== Tetraacyldisaccharide 4'-kinase (lpxK), Bacteroides thetaiotaomicron ==

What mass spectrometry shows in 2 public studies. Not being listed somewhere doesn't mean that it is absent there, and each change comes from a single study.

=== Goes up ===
egg-white protein vs glucose as sole carbon source, in Bacteroides thetaiotaomicron VPI-5482 cultures in minimal medium: 3× (n=3)
mucin vs glucose as sole carbon source, in Bacteroides thetaiotaomicron VPI-5482 cultures in minimal medium: 3.1× (n=3)
soy protein vs glucose as sole carbon source, in Bacteroides thetaiotaomicron VPI-5482 cultures in minimal medium: 2.6× (n=3)
yeast protein vs glucose as sole carbon source, in Bacteroides thetaiotaomicron VPI-5482 cultures in minimal medium: 3× (n=3)
rokA (glucokinase) deletion vs wild type, in whole cells of Bacteroides thetaiotaomicron VPI-5482: 1.6× (n=5)